Rattus norvegicus Cap2 Adenylyl cyclase-associated protein 2 [P52481]

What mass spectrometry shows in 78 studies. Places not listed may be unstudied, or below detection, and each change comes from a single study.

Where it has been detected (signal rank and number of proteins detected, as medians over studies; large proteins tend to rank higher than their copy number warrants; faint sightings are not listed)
• medial prefrontal cortex: rank 220 of 4500 (1 study)
• left atrium: rank 290 of 5600 (1 study)
• right atrium: rank 330 of 5700 (1 study)
• primitive heart tube: rank 410 of 7100 (1 study)
• lateral septum: rank 310 of 3800 (1 study)
• frontal cortex: rank 420 of 5800 (2 studies, 220 to 620)
• cerebellum molecular layer: rank 400 of 5100 (1 study)
• medial amygdala: rank 390 of 4500 (1 study)
• neocortex: rank 340 of 3300 (1 study)
• hippocampus: rank 410 of 4200 (10 studies, middle half 290 to 480)
• right ventricle: rank 400 of 3200 (2 studies, 310 to 480)
• nucleus accumbens: rank 580 of 5900 (2 studies, 290 to 880)
• left ventricle: rank 570 of 5400 (1 study)
• visual cortex: rank 360 of 1900 (1 study)
• brain: rank 470 of 3200 (9 studies, middle half 290 to 570)
• cerebellar white matter: rank 630 of 4900 (1 study)
• cardiomyocytes: rank 540 of 3500 (4 studies, 460 to 960)
• heart left ventricle: rank 550 of 3300 (4 studies, 380 to 950)
• cerebral cortex: rank 620 of 3900 (1 study)
• spermatids: rank 680 of 4200 (1 study)
• plantaris muscle: rank 360 of 1100 (1 study)
• skeletal muscle: rank 570 of 2600 (2 studies, 430 to 700)
• muscle: rank 440 of 1400 (1 study)
• bone marrow mesenchymal stromal cells: rank 980 of 7300 (1 study)
• heart ventricle: rank 550 of 2100 (1 study)
• trigeminal ganglion: rank 950 of 4800 (1 study)
• spermatocytes: rank 1000 of 4300 (1 study)
• testis: rank 880 of 3000 (4 studies, 440 to 1300)
• cardiomyocyte-neuron co-culture: rank 820 of 2500 (1 study)
• heart: rank 790 of 2100 (13 studies, middle half 570 to 850)
• cerebrospinal fluid: rank 590 of 990 (1 study)
• spinal cord: rank 1600 of 5500 (4 studies, 1200 to 2500)
• neurointermediate lobe of pituitary: rank 1800 of 7400 (2 studies, 1200 to 2400)
• atrial cardiomyocytes: rank 1400 of 4400 (1 study)
• PC12 cells: rank 1700 of 3600 (1 study)
• colon: rank 1200 of 1800 (1 study)
• cardiac fibroblasts: rank 1800 of 2800 (1 study)
• heart primordium: rank 4000 of 7200 (1 study)

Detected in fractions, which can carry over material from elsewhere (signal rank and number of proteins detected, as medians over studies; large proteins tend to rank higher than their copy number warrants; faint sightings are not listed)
• prefrontal cortex, synaptosol: rank 80 of 850 (1 study)
• prefrontal cortex, cytosol: rank 100 of 1200 (2 studies, 99 to 100)
• frontal cortex, synaptosomes: rank 240 of 6700 (1 study)
• prefrontal cortex, non-synaptic mitochondria: rank 95 of 960 (1 study)
• hippocampus, synaptoneurosomes: rank 290 of 3800 (1 study)
• prefrontal cortex, synaptosomes: rank 250 of 1800 (1 study)
• cultured neurons, membranes: rank 300 of 2300 (1 study)
• striatum, membranes: rank 340 of 2400 (1 study)
• hippocampus, synaptosomes: rank 340 of 2100 (1 study)
• brain, synaptic vesicles: rank 910 of 3200 (1 study)

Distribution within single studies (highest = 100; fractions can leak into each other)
• left atrium 100, right atrium 83, right ventricle 64, left ventricle 45
• brain 100, skeletal muscle 64, heart 27, testis 23, down to lung 1
• skeletal muscle 100, testis 47, lung 6

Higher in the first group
• membrane-enriched fraction of rat L6 myoblast cell line differentiated into myotubes; 1 day of differentiation vs undifferentiated myoblasts: 1.3x (n=3)
• membrane-enriched fraction of rat L6 myoblast cell line differentiated into myotubes; 3 days of differentiation vs undifferentiated myoblasts: 2.6x (n=3)
• membrane-enriched fraction of rat L6 myoblast cell line differentiated into myotubes; 7-day myotubes vs undifferentiated myoblasts: 5.2x (n=3)

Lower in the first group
• colon tissue of rats; TNBS-induced ulcerative colitis vs untreated control: 1.9x (n=3)
• neonatal rat ventricular myocytes in culture; Tbx18 transduction vs GFP transduction: 1.5x (n=5)

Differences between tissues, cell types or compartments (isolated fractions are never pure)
• Rattus norvegicus; cardiac fibroblasts vs cardiomyocytes: 11x lower (n=3)
• heart tissue of rats; left atrium vs left ventricle: 2.1x higher (n=3)
• Rattus norvegicus; liver vs brain: quantified only in brain (n=8, technical repeats)
• Rattus norvegicus; skeletal muscle vs liver, both fresh frozen: quantified only in muscle frozen (n=4)
• Rattus norvegicus; skeletal muscle vs heart: 2.8x higher (n=8, technical repeats)
• Rattus norvegicus; testis vs liver, both fresh frozen: quantified only in testis frozen (n=4)

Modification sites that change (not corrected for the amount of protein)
• S262 phosphorylation (P52481): differentiated rat L6 myotubes; DNP vs untreated: quantified only in DNP (n=4)
• S262 phosphorylation (P52481): differentiated rat L6 myotubes; aripiprazole vs untreated: quantified only in aripiprazole (n=4)